## CTHT_0017090 (Histone H1) in Chaetomium thermophilum

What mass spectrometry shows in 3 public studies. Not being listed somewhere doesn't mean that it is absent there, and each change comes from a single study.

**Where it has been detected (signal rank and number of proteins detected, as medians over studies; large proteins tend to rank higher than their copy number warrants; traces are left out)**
* cultured cells; no. 540 of 5000 (1 study)
* mycelium; no. 1800 of 3700 (1 study)

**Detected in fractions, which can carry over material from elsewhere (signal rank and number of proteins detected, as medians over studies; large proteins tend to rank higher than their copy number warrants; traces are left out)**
* cultured cells, high-molecular-weight SEC fractions; no. 350 of 3000 (1 study)